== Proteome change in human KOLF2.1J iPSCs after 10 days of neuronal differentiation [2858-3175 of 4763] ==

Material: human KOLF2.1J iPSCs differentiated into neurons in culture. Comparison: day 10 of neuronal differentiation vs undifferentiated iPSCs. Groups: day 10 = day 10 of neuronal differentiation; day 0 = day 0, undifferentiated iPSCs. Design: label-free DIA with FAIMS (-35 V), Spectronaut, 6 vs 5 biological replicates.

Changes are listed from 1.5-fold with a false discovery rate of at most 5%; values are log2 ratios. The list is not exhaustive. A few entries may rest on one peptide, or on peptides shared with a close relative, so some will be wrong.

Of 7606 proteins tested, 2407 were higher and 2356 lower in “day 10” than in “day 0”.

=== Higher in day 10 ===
Cadherin-4 (CDH4): +1.4; Glycerol-3-phosphate acyltransferase 1, mitochondrial (GPAM): +1.4; Rab GTPase-activating protein 1 (RABGAP1): +1.4; Acetyl-CoA acetyltransferase, mitochondrial (ACAT1): +1.4; Estrogen-related receptor gamma (ESRRG): +1.4; ADP-ribosylation factor-like protein 3 (ARL3): +1.4; Protein unc-13 homolog A (UNC13A): +1.4; 2-5A-dependent ribonuclease (RNASEL): +1.4; Alpha-1,2-mannosyltransferase ALG9 (ALG9): +1.4; UPF0696 protein C11orf68 (C11orf68): +1.4; Nestin (NES): +1.4; Angiomotin (AMOT): +1.4; Casein kinase I isoform epsilon (CSNK1E): +1.4; Protein phosphatase 1 regulatory subunit 7 (PPP1R7): +1.4; Peroxiredoxin-2 (PRDX2): +1.4; Complement decay-accelerating factor (CD55): +1.4; ADP-ribosylation factor-like protein 2-binding protein (ARL2BP): +1.4; Aldo-keto reductase family 1 member B1 (AKR1B1): +1.3; Protein FAM210A (FAM210A): +1.3; ADP-ribosylation factor-like protein 5A (ARL5A): +1.3; Protein CutA (CUTA): +1.3; Protein phosphatase 6 regulatory subunit 2 (PPP6R2): +1.3; Serpin B8 (SERPINB8): +1.3; STE20/SPS1-related proline-alanine-rich protein kinase (STK39): +1.3; Mitochondrial Rho GTPase 1 (RHOT1): +1.3; Rhomboid domain-containing protein 2 (RHBDD2): +1.3; Ras-related protein Rab-4A (RAB4A): +1.3; Agrin (AGRN): +1.3; Breakpoint cluster region protein (BCR): +1.3; Ankyrin repeat and MYND domain-containing protein 2 (ANKMY2): +1.3.
Protein N-lysine methyltransferase METTL21D (VCPKMT): +1.3; Quinone oxidoreductase-like protein 1 (CRYZL1): +1.3; E3 ubiquitin-protein ligase MARCHF5 (MARCHF5): +1.3; Hydroxymethylglutaryl-CoA lyase, mitochondrial (HMGCL): +1.3; Glycylpeptide N-tetradecanoyltransferase 2 (NMT2): +1.3; Vang-like protein 2 (VANGL2): +1.3; Cysteine dioxygenase type 1 (CDO1): +1.3; CD151 antigen (CD151): +1.3; Splicing regulator ARVCF (ARVCF): +1.3; Very-long-chain (3R)-3-hydroxyacyl-CoA dehydratase 3 (HACD3): +1.3; Starch-binding domain-containing protein 1 (STBD1): +1.3; Hepatocyte growth factor-regulated tyrosine kinase substrate (HGS): +1.3; Glucose-6-phosphate 1-dehydrogenase (G6PD): +1.3; Angiomotin-like protein 2 (AMOTL2): +1.3; ABI gene family member 3 (ABI3): +1.3; Bis(5'-adenosyl)-triphosphatase ENPP4 (ENPP4): +1.3; Disintegrin and metalloproteinase domain-containing protein 9 (ADAM9): +1.3; MICOS complex subunit MIC27 (APOOL): +1.3; Mitogen-activated protein kinase 3 (MAPK3): +1.3; Lysine-specific demethylase 4C (KDM4C): +1.3; Uroporphyrinogen-III synthase (Mgu): +1.3; Major centromere autoantigen B (CENPB): +1.3; Growth factor receptor-bound protein 2 (GRB2): +1.3; Creatine kinase U-type, mitochondrial (CKMT1A): +1.3; Cadherin EGF LAG seven-pass G-type receptor 2 (CELSR2): +1.3; Tubulin-folding cofactor B (TBCB): +1.3; Acyl-CoA-binding domain-containing protein 5 (ACBD5): +1.3; Flotillin-1 (FLOT1): +1.3; Sodium/potassium-transporting ATPase subunit alpha-3 (ATP1A3): +1.3; Kinesin-associated protein 3 (KIFAP3): +1.3.
NADH dehydrogenase [ubiquinone] 1 alpha subcomplex subunit 12 (NDUFA12): +1.3; E3 ubiquitin-protein ligase RLIM (RLIM): +1.3; Guanine nucleotide-binding protein subunit alpha-11 (GNA11): +1.3; NADH dehydrogenase [ubiquinone] flavoprotein 1, mitochondrial (NDUFV1): +1.3; Non-homologous end-joining factor 1 (NHEJ1): +1.3; Supervillin (SVIL): +1.3; Propionyl-CoA carboxylase alpha chain, mitochondrial (PCCA): +1.3; Guanine nucleotide-binding protein G(i) subunit alpha-2 (GNAI2): +1.3; Retrotransposon-like protein 1 (RTL1): +1.3; Transmembrane protein 59-like (TMEM59L): +1.3; Ankyrin repeat domain-containing protein 35 (ANKRD35): +1.3; Mitochondrial dynamics protein MIEF1 (MIEF1): +1.3; Glycerophosphocholine phosphodiesterase GPCPD1 (GPCPD1): +1.3; Ras-related C3 botulinum toxin substrate 1 (RAC1): +1.3; Ras-related protein Rab-10 (RAB10): +1.3; Tripeptidyl-peptidase 1 (TPP1): +1.3; Copine-1 (CPNE1): +1.3; Mannose-P-dolichol utilization defect 1 protein (MPDU1): +1.3; F-box only protein 11 (FBXO11): +1.3; Ubiquitin/ISG15-conjugating enzyme E2 L6 (UBE2L6): +1.3; Zinc finger protein 90 homolog (ZFP90): +1.3; Dedicator of cytokinesis protein 7 (DOCK7): +1.3; Transmembrane protein 126A (TMEM126A): +1.3; Pleckstrin homology domain-containing family A member 3 (PLEKHA3): +1.3; Vesicle-associated membrane protein-associated protein B/C (VAPB): +1.3; Leukocyte elastase inhibitor (SERPINB1): +1.3; N-lysine methyltransferase SMYD2 (SMYD2): +1.3; Cotranscriptional regulator ARB2A (ARB2A): +1.3; CD81 antigen (CD81): +1.3; Putative phospholipase B-like 2 (PLBD2): +1.3.
GRAM domain-containing protein 4 (GRAMD4): +1.3; PHD finger protein 20-like protein 1 (PHF20L1): +1.3; Hypermethylated in cancer 2 protein (HIC2): +1.3; Enoyl-CoA delta isomerase 1, mitochondrial (ECI1): +1.3; Tubulin beta-4A chain (TUBB4A): +1.3; Glycogen synthase kinase-3 alpha (GSK3A): +1.3; DET1- and DDB1-associated protein 1 (DDA1): +1.3; DNA repair endonuclease XPF (ERCC4): +1.3; Zinc finger ZZ-type and EF-hand domain-containing protein 1 (ZZEF1): +1.3; MAP/microtubule affinity-regulating kinase 3 (MARK3): +1.3; Testis-expressed protein 2 (TEX2): +1.3; Zinc finger protein 512 (ZNF512): +1.3; Vacuolar protein sorting-associated protein 53 homolog (VPS53): +1.3; Serine/threonine-protein kinase OSR1 (OXSR1): +1.3; Isocitrate dehydrogenase [NAD] subunit alpha, mitochondrial (IDH3A): +1.3; Nucleotidyltransferase MB21D2 (MB21D2): +1.3; NADH dehydrogenase [ubiquinone] 1 alpha subcomplex subunit 7 (NDUFA7): +1.3; Heat shock 70 kDa protein 1-like (HSPA1L): +1.3; Zinc finger protein 385A (ZNF385A): +1.3; NADH dehydrogenase [ubiquinone] 1 beta subcomplex subunit 5, mitochondrial (NDUFB5): +1.3; NADH dehydrogenase [ubiquinone] 1 alpha subcomplex assembly factor 4 (NDUFAF4): +1.3; Thioredoxin reductase-like selenoprotein T (SELENOT): +1.3; 5'-AMP-activated protein kinase subunit beta-2 (PRKAB2): +1.3; cAMP-dependent protein kinase catalytic subunit beta (PRKACB): +1.3; SH2B adapter protein 1 (SH2B1): +1.3; Formin-binding protein 1-like (FNBP1L): +1.3; Pleckstrin homology domain-containing family B member 2 (PLEKHB2): +1.3; Ral GTPase-activating protein subunit alpha-1 (RALGAPA1): +1.3; Activated CDC42 kinase 1 (TNK2): +1.3; Serine/threonine-protein kinase N3 (PKN3): +1.3.
Serine/threonine-protein kinase SBK1 (SBK1): +1.3; Merlin (NF2): +1.3; NAD kinase 2, mitochondrial (NADK2): +1.3; Protein bicaudal D homolog 1 (BICD1): +1.3; Outer mitochondrial transmembrane helix translocase (ATAD1): +1.3; Myotrophin (MTPN): +1.3; Solute carrier family 25 member 3 (SLC25A3): +1.3; SH3 domain-binding glutamic acid-rich-like protein 2 (SH3BGRL2): +1.3; Roundabout homolog 1 (ROBO1): +1.3; Centriolar satellite-associated tubulin polyglutamylase complex regulator 1 (CSTPP1): +1.3; Inositol polyphosphate 5-phosphatase K (INPP5K): +1.3; Vacuolar protein sorting-associated protein 8 homolog (VPS8): +1.3; Transmembrane protein 120A (TMEM120A): +1.2; Pyridoxine-5'-phosphate oxidase (PNPO): +1.2; Phosphatidylinositol-3-phosphate phosphatase MTMR1 (MTMR1): +1.2; Estradiol 17-beta-dehydrogenase 11 (HSD17B11): +1.2; Spindle and kinetochore-associated protein 3 (SKA3): +1.2; Peptidyl-prolyl cis-trans isomerase NIMA-interacting 1 (PIN1): +1.2; Serine/threonine-protein kinase 38 (STK38): +1.2; Serine--tRNA ligase, cytoplasmic (SARS1): +1.2; Dynamin-1-like protein (DNM1L): +1.2; Heterogeneous nuclear ribonucleoprotein R (HNRNPR): +1.2; Dedicator of cytokinesis protein 2 (DOCK2): +1.2; FH1/FH2 domain-containing protein 3 (FHOD3): +1.2; MICAL-like protein 1 (MICALL1): +1.2; Sterile alpha motif domain-containing protein 10 (SAMD10): +1.2; Zinc finger and SCAN domain-containing protein 18 (ZSCAN18): +1.2; Nicotinamide/nicotinic acid mononucleotide adenylyltransferase 1 (NMNAT1): +1.2; NADH dehydrogenase [ubiquinone] 1 alpha subcomplex subunit 10, mitochondrial (NDUFA10): +1.2; Protein phosphatase methylesterase 1 (PPME1): +1.2.
Kelch-like protein 9 (KLHL9): +1.2; Torsin-2A (TOR2A): +1.2; RING finger protein unkempt homolog (UNK): +1.2; Ankyrin repeat domain-containing protein 46 (ANKRD46): +1.2; Cerebellar degeneration-related protein 2-like (CDR2L): +1.2; GTPase NRas (NRAS): +1.2; Heat shock 70 kDa protein 13 (HSPA13): +1.2; Vesicle-trafficking protein SEC22a (SEC22A): +1.2; Zinc finger protein 490 (ZNF490): +1.2.

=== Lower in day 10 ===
Fibronectin (FN1): -1.2; Inactive tyrosine-protein kinase 7 (PTK7): -1.2; N-myc proto-oncogene protein (MYCN): -1.2; Ubinuclein-2 (UBN2): -1.2; Proteasome activator complex subunit 3 (PSME3): -1.2; Ubiquitin carboxyl-terminal hydrolase 25 (USP25): -1.2; Insulin receptor substrate 1 (IRS1): -1.2; AP-5 complex subunit beta-1 (AP5B1): -1.2; Integrator complex subunit 12 (INTS12): -1.2; Metal transporter CNNM3 (CNNM3): -1.2; Small ribosomal subunit protein eS6 (RPS6): -1.2; Acyl-CoA 6-desaturase (FADS2): -1.2; Armadillo repeat-containing protein 6 (ARMC6): -1.2; TBC1 domain family member 15 (TBC1D15): -1.2; Splicing factor 3B subunit 5 (SF3B5): -1.2; Squalene synthase (FDFT1): -1.2; Zinc finger CCCH-type with G patch domain-containing protein (ZGPAT): -1.2; Transcription elongation factor SPT5 (SUPT5H): -1.2; Phosphoribosylformylglycinamidine synthase (PFAS): -1.2; Protein CDV3 homolog (CDV3): -1.2; Dysferlin (DYSF): -1.2; Kelch domain-containing protein 4 (KLHDC4): -1.2.
Fructose-bisphosphate aldolase C (ALDOC): -1.2; Ubiquitin-associated domain-containing protein 1 (UBAC1): -1.2; Melanoma-associated antigen D1 (MAGED1): -1.2; Pre-mRNA-processing factor 17 (CDC40): -1.2; Eukaryotic translation initiation factor 3 subunit E (EIF3E): -1.2; Uncharacterized protein C3orf38 (C3orf38): -1.2; Large ribosomal subunit protein uL18 (RPL5): -1.2; tRNA-splicing endonuclease subunit Sen34 (TSEN34): -1.2; Eukaryotic translation initiation factor 3 subunit M (EIF3M): -1.2; Twinkle mtDNA helicase (TWNK): -1.2; Ankyrin repeat domain-containing protein 27 (ANKRD27): -1.2; Sideroflexin-2 (SFXN2): -1.2; mRNA-decapping enzyme 1B (DCP1B): -1.2; Cleavage and polyadenylation specificity factor subunit 2 (CPSF2): -1.2; Kelch-like protein 12 (KLHL12): -1.2; Double-stranded RNA-binding protein Staufen homolog 1 (STAU1): -1.2; BTB/POZ domain-containing protein 10 (BTBD10): -1.2; Neprilysin (MME): -1.1; NPC intracellular cholesterol transporter 1 (NPC1): -1.1; Ran-specific GTPase-activating protein (RANBP1): -1.1; Stalled ribosome sensor GCN1 (GCN1): -1.1; Cytoplasmic tRNA 2-thiolation protein 1 (CTU1): -1.1.
N-alpha-acetyltransferase 15, NatA auxiliary subunit (NAA15): -1.1; Large ribosomal subunit protein uL1 (RPL10A): -1.1; Draxin (DRAXIN): -1.1; Winged helix repair factor 1 (WHR1): -1.1; Tyrosine-protein phosphatase non-receptor type 12 (PTPN12): -1.1; Nectin-1 (NECTIN1): -1.1; Retinoblastoma-associated protein (RB1): -1.1; Integrator complex subunit 6 (INTS6): -1.1; DnaJ homolog subfamily C member 18 (DNAJC18): -1.1; Protein AAR2 homolog (AAR2): -1.1; Endoplasmic reticulum mannosyl-oligosaccharide 1,2-alpha-mannosidase (MAN1B1): -1.1; Protein SLX4IP (SLX4IP): -1.1; Breast cancer type 2 susceptibility protein (BRCA2): -1.1; 18S rRNA (guanine-N(7))-methyltransferase (BUD23): -1.1; Poly [ADP-ribose] polymerase 2 (PARP2): -1.1; 28S rRNA (cytosine-C(5))-methyltransferase (NSUN5): -1.1; Mediator of RNA polymerase II transcription subunit 15 (MED15): -1.1; Large ribosomal subunit protein uL5 (RPL11): -1.1; Bromodomain-containing protein 8 (BRD8): -1.1; Proteasome subunit beta type-6 (PSMB6): -1.1; Galactose mutarotase (GALM): -1.1; Ubiquitin-associated domain-containing protein 2 (UBAC2): -1.1.
Membrane cofactor protein (CD46): -1.1; E3 ubiquitin-protein ligase TRIM37 (TRIM37): -1.1; Ceramide transfer protein (CERT1): -1.1; Diphthine methyl ester synthase (DPH5): -1.1; Polyadenylate-binding protein 1 (PABPC1): -1.1; E3 ubiquitin-protein ligase UHRF2 (UHRF2): -1.1; A disintegrin and metalloproteinase with thrombospondin motifs 7 (ADAMTS7): -1.1; Fumarylacetoacetase (FAH): -1.1; Armadillo repeat-containing X-linked protein 4 (ARMCX4): -1.1; Ribosyldihydronicotinamide dehydrogenase [quinone] (NQO2): -1.1; Craniofacial development protein 1 (CFDP1): -1.1; Large ribosomal subunit protein uL11 (RPL12): -1.1; UDP-glucuronic acid decarboxylase 1 (UXS1): -1.1; Cyclin-L2 (CCNL2): -1.1; NF-kappa-B inhibitor beta (NFKBIB): -1.1; Probable U3 small nucleolar RNA-associated protein 11 (UTP11): -1.1; Inositol-3-phosphate synthase 1 (ISYNA1): -1.1; WD repeat domain phosphoinositide-interacting protein 3 (WDR45B): -1.1; BTB/POZ domain-containing protein KCTD7 (KCTD7): -1.1; Ethanolaminephosphotransferase 1 (SELENOI): -1.1; Nuclear pore complex protein Nup88 (NUP88): -1.1; Eukaryotic translation initiation factor 3 subunit I (EIF3I): -1.1.
Secretory carrier-associated membrane protein 2 (SCAMP2): -1.1; Zinc finger and BTB domain-containing protein 48 (ZBTB48): -1.1; BAG family molecular chaperone regulator 4 (BAG4): -1.1; YTH domain-containing family protein 2 (YTHDF2): -1.1; Zinc finger protein 277 (ZNF277): -1.1; Peroxisomal ATPase PEX1 (PEX1): -1.1; Aspartyl aminopeptidase (DNPEP): -1.1; Small ribosomal subunit protein mS34 (MRPS34): -1.1; Eukaryotic initiation factor 4A-I (EIF4A1): -1.1; Endoplasmic reticulum metallopeptidase 1 (ERMP1): -1.1; Peroxisomal sarcosine oxidase (PIPOX): -1.1; Ankyrin repeat domain-containing protein 17 (ANKRD17): -1.1; Protein UXT (UXT): -1.1; Outer kinetochore KNL1 complex subunit KNL1 (KNL1): -1.1; Thioredoxin-related transmembrane protein 2 (TMX2): -1.1; Molybdenum cofactor biosynthesis protein 1 (MOCS1): -1.1; E3 ubiquitin-protein ligase ZNF598 (ZNF598): -1.1; M-phase phosphoprotein 6 (MPHOSPH6): -1.1; Voltage-gated monoatomic cation channel TMEM109 (TMEM109): -1.1; WD repeat-containing protein 89 (WDR89): -1.1; Zinc finger MYM-type protein 4 (ZMYM4): -1.1; Ubiquitin carboxyl-terminal hydrolase 10 (USP10): -1.1.
tRNA-dihydrouridine(47) synthase [NAD(P)(+)]-like (DUS3L): -1.1; Protein arginine N-methyltransferase 7 (PRMT7): -1.1; Probable phospholipid-transporting ATPase IIB (ATP9B): -1.1; DDB1- and CUL4-associated factor 1 (DCAF1): -1.1; GDP-fucose protein O-fucosyltransferase 2 (POFUT2): -1.1; Rotatin (RTTN): -1.1; Forkhead box protein O4 (FOXO4): -1.1; Kinesin-like protein KIF13B (KIF13B): -1.1; Exportin-5 (XPO5): -1.1; RNA exonuclease 4 (REXO4): -1.1; G-rich sequence factor 1 (GRSF1): -1.1; Glucose-induced degradation protein 8 homolog (GID8): -1.1; Eukaryotic translation initiation factor 3 subunit F (EIF3F): -1.1; TELO2-interacting protein 2 (TTI2): -1.1; tRNA (uracil-5-)-methyltransferase homolog A (TRMT2A): -1.1; Transcription elongation factor SPT6 (SUPT6H): -1.1; Large ribosomal subunit protein eL29 (RPL29): -1.1; Pumilio homolog 1 (PUM1): -1.1; Rho guanine nucleotide exchange factor 40 (ARHGEF40): -1.1; WD repeat-containing protein 55 (WDR55): -1.1; E3 ubiquitin-protein ligase E3D (UBE3D): -1.1; Exosome complex component RRP41 (EXOSC4): -1.1.
Elongation factor 1-alpha 1 (EEF1A1): -1.1; Ribosome-recycling factor, mitochondrial (MRRF): -1.1; Voltage-dependent calcium channel gamma-4 subunit (CACNG4): -1.1; Negative elongation factor E (NELFE): -1.1; pre-mRNA 3' end processing protein WDR33 (WDR33): -1.1; Threonine--tRNA ligase 1, cytoplasmic (TARS1): -1.1; Membrane-associated guanylate kinase, WW and PDZ domain-containing protein 1 (MAGI1): -1.1; Small ribosomal subunit protein eS4, Y isoform 1 (RPS4Y1): -1.1; CWF19-like protein 1 (CWF19L1): -1.1; Actin-related protein 5 (ACTR5): -1.1; Probable aminopeptidase NPEPL1 (NPEPL1): -1.1; Transcription factor E2F6 (E2F6): -1.1; Eukaryotic translation initiation factor 5 (EIF5): -1.1; BRCA1-A complex subunit RAP80 (UIMC1): -1.1; Cleavage and polyadenylation specificity factor subunit 7 (CPSF7): -1.1; Selenide, water dikinase 1 (SEPHS1): -1.1; Endothelin-converting enzyme 1 (ECE1): -1.1; Transmembrane protein 128 (TMEM128): -1.1; Nuclear pore complex protein Nup133 (NUP133): -1.1; Histone acetyltransferase KAT8 (KAT8): -1.1; NEDD8 ultimate buster 1 (NUB1): -1.1; General transcription and DNA repair factor IIH helicase subunit XPD (ERCC2): -1.1.
Protein numb homolog (NUMB): -1.1; Ubiquitin conjugation factor E4 A (UBE4A): -1.1; DNA-directed RNA polymerase III subunit RPC1 (POLR3A): -1.1; FYVE and coiled-coil domain-containing protein 1 (FYCO1): -1.1; Tax1-binding protein 1 (TAX1BP1): -1.1.